**LMWHSP2 – 17.5 kDa class I heat shock protein-like in Gossypium hirsutum [A8WCV1]**

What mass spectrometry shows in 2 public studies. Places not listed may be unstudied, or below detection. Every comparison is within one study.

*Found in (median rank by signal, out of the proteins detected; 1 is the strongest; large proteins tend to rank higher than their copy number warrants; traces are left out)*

- mature pollen	rank 260 of 4400 (1 study)
- pollen, binucleate microspore stage	rank 470 of 4500 (1 study)
- pollen	rank 510 of 810 (1 study)
- leaf	rank 1500 of 3000 (1 study)
- pollen, tetrad stage	rank 1900 of 4400 (1 study)
- pollen, uninucleate microspore stage	rank 2700 of 4400 (1 study)